Drosophila melanogaster dUTPase – Deoxyuridine 5'-triphosphate nucleotidohydrolase

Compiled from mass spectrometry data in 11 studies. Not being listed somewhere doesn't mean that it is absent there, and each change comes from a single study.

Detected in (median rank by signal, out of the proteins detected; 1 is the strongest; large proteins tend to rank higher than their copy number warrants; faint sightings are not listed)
S2 cells (Drosophila melanogaster with Cricket paralysis virus)	#91 of 1400 (1 study)
S2 cells	#110 of 1400 (1 study)
embryo	#300 of 1600 (1 study)
prepupa	#780 of 6900 (1 study)
S2R+ cells	#820 of 4200 (1 study)
larva	#1200 of 5100 (2 studies, 1100 to 1200)
testis	#1600 of 5700 (1 study)
whole body	#2500 of 5100 (2 studies, 770 to 4200)

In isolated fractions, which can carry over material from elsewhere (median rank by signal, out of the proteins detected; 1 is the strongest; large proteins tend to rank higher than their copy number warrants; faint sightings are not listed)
L2-4 cells, cytoplasm	#100 of 3300 (1 study)
L2-4 cells, membranes	#160 of 3900 (1 study)
L2-4 cells, soluble nuclear extract	#190 of 3800 (1 study)
L2-4 cells, chromatin	#190 of 3400 (1 study)

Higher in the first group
P. entomophila infection (16 h) vs uninfected, in dissected guts of adult female Drosophila melanogaster: 1.9x (n=5)

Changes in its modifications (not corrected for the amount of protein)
K12 SUMOylation (diGly remnant on lysine) (Q8IPB1): 6xHis-SUMO-TR pull-down vs wild-type control pull-down, in ovaries of adult Drosophila melanogaster, Ni-affinity purified and K-GG enriched: quantified only in His-SUMO (n=3)